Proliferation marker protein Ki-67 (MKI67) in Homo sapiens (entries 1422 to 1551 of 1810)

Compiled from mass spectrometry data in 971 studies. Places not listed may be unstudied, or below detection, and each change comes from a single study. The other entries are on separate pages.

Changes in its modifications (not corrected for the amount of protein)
T1091 phosphorylation (P46013): human DLD-1 cells; 10% serum (10 min) vs untreated: 2.1-fold higher (n=4)
T1111 phosphorylation (P46013): human A549 cells; HBSS starvation (1 h) vs fed DMEM: 2.5-fold lower (n=6)
T1111 phosphorylation (P46013): human BL-2 Burkitt lymphoma cells; 30 min anti-IgM stimulation vs unstimulated, both with DMSO solvent: 1.6-fold lower (n=2)
T1111 phosphorylation (P46013): human PANC-1 pancreatic carcinoma cells; vvDD-IL2 vaccinia virus infection vs mock: 1.8-fold lower (n=4)
T1111 phosphorylation (P46013): human RPE-1 retinal pigment epithelial cells; DYRK1A(WT)-SFB overexpression vs parental: 2.2-fold lower (n=4)
T1111 phosphorylation (P46013): human RPE-1 retinal pigment epithelial cells; kinase-dead DYRK1A(K188R)-SFB vs wild-type DYRK1A-SFB overexpression: 2.6-fold higher (n=4)
T1111 phosphorylation (P46013): human U251 glioblastoma cells; 10 µM ALGERNON (72 h) vs untreated: 2.5-fold higher (n=4)
T1139 phosphorylation (P46013): human HaCaT cells; 10% serum (10 min) vs untreated: 3.2-fold lower (n=4)
T1139 phosphorylation (P46013): human OVCAR5 ovarian cancer cells; cisplatin for 24 h vs untreated, V5-CT45 cells: 2.9-fold higher (n=4)
T1139 phosphorylation (P46013): human PANC-1 pancreatic carcinoma cells; vvDD-IL2 vaccinia virus infection vs mock: 1.3-fold lower (n=4)
T1139 phosphorylation (P46013): human retinal pigment epithelial cells; okadaic acid vs untreated: 1.7-fold higher (n=3)
T1139 phosphorylation (P46013): human SW-480 colorectal adenocarcinoma cells; LB-100 (4 µM, 12 h) vs untreated: 2.1-fold higher (n=4)
T1167 phosphorylation (P46013): human A549 cells; HBSS starvation (1 h) vs fed DMEM: 2-fold lower (n=6)
T1167 phosphorylation (P46013): human BL-2 Burkitt lymphoma cells; 30 min anti-IgM stimulation vs unstimulated, both with DMSO solvent: 5.5-fold lower (n=2)
T1167 phosphorylation (P46013): human MIA PaCa-2 pancreatic cancer cells; MRTX1257 (24 h) vs DMSO: 1.8-fold lower (n=4)
T1167 phosphorylation (P46013): human PANC-1 pancreatic carcinoma cells; vvDD-IL2 vaccinia virus infection vs mock: 1.7-fold lower (n=4)
T1167 phosphorylation (P46013): human SW837 colorectal cancer cells; MRTX1257 (72 h) vs DMSO: 2-fold lower (n=4)
T1176 phosphorylation (P46013): human BL-2 Burkitt lymphoma cells; 30 min anti-IgM stimulation vs unstimulated, both with DMSO solvent: 4.1-fold lower (n=2)
T1176 phosphorylation (P46013): human PANC-1 pancreatic carcinoma cells; vvDD-IL2 vaccinia virus infection vs mock: 1.8-fold lower (n=4)
T1193 phosphorylation (P46013): human BL-2 Burkitt lymphoma cells; 30 min anti-IgM stimulation vs unstimulated, both with DMSO solvent: 3.1-fold lower (n=2)
T1193 phosphorylation (P46013): human OE19 oesophageal adenocarcinoma cells; lapatinib (24 h) vs DMSO: 2.4-fold higher (n=3)
T1193 phosphorylation (P46013): human PANC-1 pancreatic carcinoma cells; vvDD-IL2 vaccinia virus infection vs mock: 1.5-fold lower (n=4)
T1193 phosphorylation (P46013): human RPE1 epithelial cells; DYRK1B-SFB overexpression (doxycycline, 36 h) vs DYRK1B control line: 1.9-fold lower (n=2)
T1193 phosphorylation (P46013): human RPE-1 retinal pigment epithelial cells; DYRK1A(WT)-SFB overexpression vs parental: 3.1-fold lower (n=4)
T1193 phosphorylation (P46013): human RPE-1 retinal pigment epithelial cells; kinase-dead DYRK1A(K188R)-SFB vs wild-type DYRK1A-SFB overexpression: 3.3-fold higher (n=4)
T1193 phosphorylation (P46013): human SW-480 colorectal adenocarcinoma cells; LB-100 (4 µM, 12 h) vs untreated: 3.5-fold higher (n=4)
T1203 phosphorylation (P46013): human BL-2 Burkitt lymphoma cells; 30 min anti-IgM stimulation vs unstimulated, both with DMSO solvent: 1.7-fold lower (n=2)
T1203 phosphorylation (P46013): human HaCaT cells; 10% serum (10 min) vs untreated: 3.6-fold higher (n=4)
T1213 phosphorylation (P46013): human BL-2 Burkitt lymphoma cells; 30 min anti-IgM stimulation vs unstimulated, both with DMSO solvent: 8.7-fold lower (n=2)
T1213 phosphorylation (P46013): human MIA PaCa-2 pancreatic cancer cells; MRTX1257 (24 h) vs DMSO: 2.2-fold lower (n=4)
T1213 phosphorylation (P46013): human SW837 colorectal cancer cells; MRTX1257 (24 h) vs DMSO: 1.3-fold lower (n=4)
T1213 phosphorylation (P46013): human SW837 colorectal cancer cells; MRTX1257 (72 h) vs DMSO: 2.7-fold lower (n=4)
T1233 phosphorylation (P46013): human A549 cells; HBSS starvation (1 h) vs fed DMEM: 2.6-fold lower (n=6)
T1233 phosphorylation (P46013): human BL-2 Burkitt lymphoma cells; 30 min anti-IgM stimulation vs unstimulated, both with DMSO solvent: 3.9-fold lower (n=2)
T1233 phosphorylation (P46013): human MIA PaCa-2 pancreatic cancer cells; MRTX1257 (24 h) vs DMSO: 1.5-fold lower (n=4)
T1233 phosphorylation (P46013): human ML-1 cells; 10% serum (10 min) vs untreated: 1.8-fold higher (n=4)
T1233 phosphorylation (P46013): human PANC-1 pancreatic carcinoma cells; vvDD-IL2 vaccinia virus infection vs mock: 1.6-fold lower (n=4)
T1233 phosphorylation (P46013): human pluripotent stem cells differentiating into cerebral organoids; 4 days vs 0 min of differentiation: 1.4-fold lower (n=4)
T1233 phosphorylation (P46013): human pluripotent stem cells differentiating into cerebral organoids; 8 days vs 0 min of differentiation: 1.4-fold lower (n=4)
T1233 phosphorylation (P46013): human SW-480 colorectal adenocarcinoma cells; LB-100 (4 µM, 12 h) vs untreated: 4.5-fold higher (n=4)
T1233 phosphorylation (P46013): human SW837 colorectal cancer cells; MRTX1257 (72 h) vs DMSO: 1.6-fold lower (n=4)
T1261 phosphorylation (P46013): human DLD-1 cells; 10% serum (10 min) vs untreated: 2.2-fold lower (n=4)
T1261 phosphorylation (P46013): human HaCaT cells; 10% serum (10 min) vs untreated: 3.1-fold lower (n=4)
T1261 phosphorylation (P46013): human MIA PaCa-2 cells; 10% serum (10 min) vs untreated: 5.4-fold lower (n=4)
T1261 phosphorylation (P46013): human OVCAR5 ovarian cancer cells; cisplatin for 24 h vs untreated, V5 control cells: 1.9-fold higher (n=4)
T1261 phosphorylation (P46013): human OVCAR5 ovarian cancer cells; cisplatin for 24 h vs untreated, V5-CT45 cells: 1.7-fold higher (n=4)
T1261 phosphorylation (P46013): human PANC-1 pancreatic carcinoma cells; vvDD-IL2 vaccinia virus infection vs mock: 1.4-fold lower (n=4)
T1261 phosphorylation (P46013): human retinal pigment epithelial cells; okadaic acid vs untreated: 1.3-fold higher (n=3)
T1261 phosphorylation (P46013): human RPE-1 retinal pigment epithelial cells; DYRK1A(WT)-SFB overexpression vs parental: 3.1-fold lower (n=4)
T1261 phosphorylation (P46013): human RPE-1 retinal pigment epithelial cells; kinase-dead DYRK1A(K188R)-SFB vs wild-type DYRK1A-SFB overexpression: 2.9-fold higher (n=4)
T1261 phosphorylation (P46013): human SU-DHL-4 cells; additional 10% serum (10 min) vs untreated: 6.8-fold lower (n=4)
T1261 phosphorylation (P46013): human SW-480 colorectal adenocarcinoma cells; LB-100 (4 µM, 12 h) vs untreated: 4.1-fold higher (n=4)
T1261 phosphorylation (P46013): human U251 glioblastoma cells; 10 µM ALGERNON (72 h) vs untreated: 2-fold higher (n=4)
T1261 and/or S1264 phosphorylation (P46013): human BL-2 Burkitt lymphoma cells; 30 min anti-IgM stimulation vs unstimulated, both with DMSO solvent: 1.4-fold lower (n=2)
T1298 phosphorylation (P46013): human A549 cells; HBSS starvation (1 h) vs fed DMEM: 2.5-fold lower (n=6)
T1298 phosphorylation (P46013): human BL-2 Burkitt lymphoma cells; 30 min anti-IgM stimulation vs unstimulated, both with DMSO solvent: 2.7-fold lower (n=2)
T1298 phosphorylation (P46013): human PANC-1 pancreatic carcinoma cells; vvDD-IL2 vaccinia virus infection vs mock: 1.7-fold lower (n=4)
T1298 phosphorylation (P46013): human pluripotent stem cells differentiating into cerebral organoids; 8 days vs 0 min of differentiation: 1.3-fold lower (n=4)
T1298 phosphorylation (P46013): human SW-480 colorectal adenocarcinoma cells; LB-100 (4 µM, 12 h) vs untreated: 2.9-fold higher (n=4)
T1315 phosphorylation (P46013): human A549 cells; HBSS starvation (1 h) vs fed DMEM: 2.5-fold lower (n=6)
T1315 phosphorylation (P46013): human BL-2 Burkitt lymphoma cells; 30 min anti-IgM stimulation vs unstimulated, both with DMSO solvent: 3.5-fold lower (n=2)
T1315 phosphorylation (P46013): human MIA PaCa-2 pancreatic cancer cells; MRTX1257 (24 h) vs DMSO: 2.1-fold lower (n=4)
T1315 phosphorylation (P46013): human PANC-1 pancreatic carcinoma cells; vvDD-IL2 vaccinia virus infection vs mock: 1.6-fold lower (n=4)
T1315 phosphorylation (P46013): human RPE-1 retinal pigment epithelial cells; DYRK1A(WT)-SFB overexpression vs parental: 3.6-fold lower (n=4)
T1315 phosphorylation (P46013): human RPE-1 retinal pigment epithelial cells; kinase-dead DYRK1A(K188R)-SFB vs wild-type DYRK1A-SFB overexpression: 5.7-fold higher (n=4)
T1315 phosphorylation (P46013): human pluripotent stem cells differentiating into cerebral organoids; 4 days vs 0 min of differentiation: 1.5-fold lower (n=4)
T1315 phosphorylation (P46013): human pluripotent stem cells differentiating into cerebral organoids; 8 days vs 0 min of differentiation: 1.5-fold lower (n=4)
T1315 phosphorylation (P46013): human SW837 colorectal cancer cells; MRTX1257 (72 h) vs DMSO: 2.3-fold lower (n=4)
T1315 phosphorylation (P46013): human U251 glioblastoma cells; 10 µM ALGERNON (72 h) vs untreated: 1.9-fold higher (n=4)
T1327 phosphorylation (P46013): human A549 cells; HBSS starvation (1 h) vs fed DMEM: 2.6-fold lower (n=6)
T1327 phosphorylation (P46013): human BL-2 Burkitt lymphoma cells; 30 min anti-IgM stimulation vs unstimulated, both with DMSO solvent: 3-fold lower (n=2)
T1327 phosphorylation (P46013): FACS-sorted erythroid cells from in vitro differentiation of human CD34+ hematopoietic stem and progenitor cells; orthochromatic stage vs polychromatophilic stage: 4.4-fold lower (n=4)
T1327 phosphorylation (P46013): human OVCAR5 ovarian cancer cells; cisplatin for 24 h vs untreated, V5-CT45 cells: 2.3-fold lower (n=4)
T1327 phosphorylation (P46013): human PANC-1 pancreatic carcinoma cells; vvDD-IL2 vaccinia virus infection vs mock: 1.4-fold lower (n=4)
T1327 phosphorylation (P46013): human RPE-1 retinal pigment epithelial cells; DYRK1A(WT)-SFB overexpression vs parental: 3.2-fold lower (n=4)
T1327 phosphorylation (P46013): human RPE-1 retinal pigment epithelial cells; kinase-dead DYRK1A(K188R)-SFB vs wild-type DYRK1A-SFB overexpression: 3.2-fold higher (n=4)
T1327 phosphorylation (P46013): human pluripotent stem cells differentiating into cerebral organoids; 8 days vs 0 min of differentiation: 1.4-fold lower (n=4)
T1327 phosphorylation (P46013): human SW-480 colorectal adenocarcinoma cells; LB-100 (4 µM, 12 h) vs untreated: 2-fold higher (n=4)
T1335 phosphorylation (P46013): human BL-2 Burkitt lymphoma cells; 30 min anti-IgM stimulation vs unstimulated, both with DMSO solvent: 2.1-fold lower (n=2)
T1335 phosphorylation (P46013): human cardiac myocytes (HCM) in culture; 10% serum (10 min) vs untreated: 2.4-fold higher (n=4)
T1335 phosphorylation (P46013): human DLD-1 cells; 10% serum (10 min) vs untreated: 1.7-fold higher (n=4)
T1335 phosphorylation (P46013): human ML-1 cells; 10% serum (10 min) vs untreated: 1.7-fold higher (n=4)
T1335 phosphorylation (P46013): human retinal pigment epithelial cells; USP7 inhibitor (2 h) vs untreated: 2-fold higher (n=3)
T1335 phosphorylation (P46013): human retinal pigment epithelial cells; USP7 inhibitor (4 h) vs untreated: 2.7-fold higher (n=2)
T1335 phosphorylation (P46013): human retinal pigment epithelial cells; okadaic acid vs untreated: 1.4-fold higher (n=3)
T1335 phosphorylation (P46013): human RPE-1 retinal pigment epithelial cells; DYRK1A(WT)-SFB overexpression vs parental: 2.1-fold lower (n=4)
T1335 phosphorylation (P46013): human RPE-1 retinal pigment epithelial cells; kinase-dead DYRK1A(K188R)-SFB vs wild-type DYRK1A-SFB overexpression: 1.7-fold higher (n=4)
T1335 phosphorylation (P46013): human SW-480 colorectal adenocarcinoma cells; LB-100 (4 µM, 12 h) vs untreated: 2.7-fold higher (n=4)
T1355 phosphorylation (P46013): human A549 cells; HBSS starvation (1 h) vs fed DMEM: 2.1-fold lower (n=6)
T1355 phosphorylation (P46013): human BL-2 Burkitt lymphoma cells; 30 min anti-IgM stimulation vs unstimulated, both with DMSO solvent: 3.3-fold lower (n=2)
T1355 phosphorylation (P46013): human MIA PaCa-2 pancreatic cancer cells; MRTX1257 (24 h) vs DMSO: 1.9-fold lower (n=4)
T1355 phosphorylation (P46013): human PANC-1 pancreatic carcinoma cells; vvDD-IL2 vaccinia virus infection vs mock: 1.7-fold lower (n=4)
T1355 phosphorylation (P46013): human pancreatic ductal adenocarcinoma cells; copanlisib (24 h) vs vehicle control (24 h): 2.1-fold lower (n=3)
T1355 phosphorylation (P46013): human pancreatic ductal adenocarcinoma cells; copanlisib plus subasumstat (24 h) vs vehicle control (24 h): 2.3-fold lower (n=3)
T1355 phosphorylation (P46013): human pluripotent stem cells differentiating into cerebral organoids; 4 days vs 0 min of differentiation: 1.3-fold lower (n=4)
T1355 phosphorylation (P46013): human pluripotent stem cells differentiating into cerebral organoids; 8 days vs 0 min of differentiation: 1.4-fold lower (n=4)
T1355 phosphorylation (P46013): human SW-480 colorectal adenocarcinoma cells; LB-100 (4 µM, 12 h) vs untreated: 5.2-fold higher (n=4)
T1383 phosphorylation (P46013): human A549 cells; HBSS starvation (1 h) vs fed DMEM: 1.8-fold lower (n=6)
T1383 phosphorylation (P46013): human PANC-1 pancreatic carcinoma cells; vvDD-IL2 vaccinia virus infection vs mock: 1.4-fold lower (n=4)
T1383 phosphorylation (P46013): human SW-480 colorectal adenocarcinoma cells; LB-100 (4 µM, 12 h) vs untreated: 2.6-fold higher (n=4)
T1383 phosphorylation (P46013): human U251 glioblastoma cells; 10 µM ALGERNON (72 h) vs untreated: 2.2-fold higher (n=4)
T1393 phosphorylation (P46013): human BL-2 Burkitt lymphoma cells; 30 min anti-IgM stimulation vs unstimulated, both with DMSO solvent: 4.3-fold lower (n=2)
T1393 phosphorylation (P46013): human MIA PaCa-2 pancreatic cancer cells; MRTX1257 (24 h) vs DMSO: 2.2-fold lower (n=4)
T1476 phosphorylation (P46013): human 5637 bladder cancer cells; hypoxia and glucose deprivation vs normoxia and glucose-replete: quantified only in 5637 normoxia (n=3)
T1476 phosphorylation (P46013): human A549 cells; HBSS starvation (1 h) vs fed DMEM: 2.8-fold lower (n=6)
T1476 phosphorylation (P46013): human BL-2 Burkitt lymphoma cells; 30 min anti-IgM stimulation vs unstimulated, both with DMSO solvent: 3.9-fold lower (n=2)
T1476 phosphorylation (P46013): human MIA PaCa-2 pancreatic cancer cells; MRTX1257 (24 h) vs DMSO: 1.7-fold lower (n=4)
T1476 phosphorylation (P46013): human PANC-1 pancreatic carcinoma cells; vvDD-IL2 vaccinia virus infection vs mock: 1.5-fold lower (n=4)
T1476 phosphorylation (P46013): human SW837 colorectal cancer cells; MRTX1257 (72 h) vs DMSO: 1.5-fold lower (n=4)
T1485 phosphorylation (P46013): human A549 cells; HBSS starvation (1 h) vs fed DMEM: 2.7-fold lower (n=6)
T1485 phosphorylation (P46013): human PANC-1 pancreatic carcinoma cells; vvDD-IL2 vaccinia virus infection vs mock: 1.6-fold lower (n=4)
T1503 phosphorylation (P46013): human A549 cells; HBSS starvation (1 h) vs fed DMEM: 2.3-fold lower (n=6)
T1503 phosphorylation (P46013): human BL-2 Burkitt lymphoma cells; 30 min anti-IgM stimulation vs unstimulated, both with DMSO solvent: 6.6-fold lower (n=2)
T1503 phosphorylation (P46013): human MIA PaCa-2 pancreatic cancer cells; MRTX1257 (24 h) vs DMSO: 2.1-fold lower (n=4)
T1503 phosphorylation (P46013): human PANC-1 pancreatic carcinoma cells; vvDD-IL2 vaccinia virus infection vs mock: 1.8-fold lower (n=4)
T1503 phosphorylation (P46013): human RPE-1 retinal pigment epithelial cells; DYRK1A(WT)-SFB overexpression vs parental: 3.1-fold lower (n=4)
T1503 phosphorylation (P46013): human RPE-1 retinal pigment epithelial cells; kinase-dead DYRK1A(K188R)-SFB vs wild-type DYRK1A-SFB overexpression: 3.5-fold higher (n=4)
T1503 phosphorylation (P46013): human pluripotent stem cells differentiating into cerebral organoids; 4 days vs 0 min of differentiation: 1.4-fold lower (n=4)
T1503 phosphorylation (P46013): human pluripotent stem cells differentiating into cerebral organoids; 8 days vs 0 min of differentiation: 1.5-fold lower (n=4)
T1503 phosphorylation (P46013): human SW-480 colorectal adenocarcinoma cells; LB-100 (4 µM, 12 h) vs untreated: 3.5-fold higher (n=4)
T1531 phosphorylation (P46013): human BL-2 Burkitt lymphoma cells; 30 min anti-IgM stimulation vs unstimulated, both with DMSO solvent: 6.7-fold lower (n=2)
T1531 phosphorylation (P46013): human retinal pigment epithelial cells; okadaic acid vs untreated: 3-fold higher (n=3)
T1540 phosphorylation (P46013): human A549 cells; HBSS starvation (1 h) vs fed DMEM: 2.7-fold lower (n=6)
T1540 phosphorylation (P46013): human BL-2 Burkitt lymphoma cells; 30 min anti-IgM stimulation vs unstimulated, both with DMSO solvent: 3.8-fold lower (n=2)
T1540 phosphorylation (P46013): human PANC-1 pancreatic carcinoma cells; vvDD-IL2 vaccinia virus infection vs mock: 1.4-fold lower (n=4)
T1540 phosphorylation (P46013): human SW-480 colorectal adenocarcinoma cells; LB-100 (4 µM, 12 h) vs untreated: 4.7-fold higher (n=4)
T1557 phosphorylation (P46013): human A549 cells; HBSS starvation (1 h) vs fed DMEM: 2.7-fold lower (n=6)
T1557 phosphorylation (P46013): human BL-2 Burkitt lymphoma cells; 30 min anti-IgM stimulation vs unstimulated, both with DMSO solvent: 2.9-fold lower (n=2)
T1557 phosphorylation (P46013): human HCT116 cells; Salmonella infection (30 min) vs uninfected: 2.6-fold lower (n=3)
T1557 phosphorylation (P46013): human HCT116 cells; Salmonella infection (2 h) vs uninfected: 2.5-fold lower (n=3)